# Proteus mirabilis Bifunctional glutamine synthetase adenylyltransferase/adenylyl-removing enzyme (glnE) [B4EW47]

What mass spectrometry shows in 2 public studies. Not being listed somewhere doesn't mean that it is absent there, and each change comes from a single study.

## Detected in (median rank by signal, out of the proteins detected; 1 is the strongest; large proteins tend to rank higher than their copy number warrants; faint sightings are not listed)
cultured cells  rank 890 of 1700 (1 study)
biofilm (Proteus mirabilis with Escherichia coli)  rank 2600 of 5300 (1 study)
biofilm (Proteus mirabilis with Enterococcus faecalis)  rank 2600 of 5000 (1 study)
biofilm (Proteus mirabilis with Escherichia coli with Enterococcus faecalis)  rank 2800 of 5700 (1 study)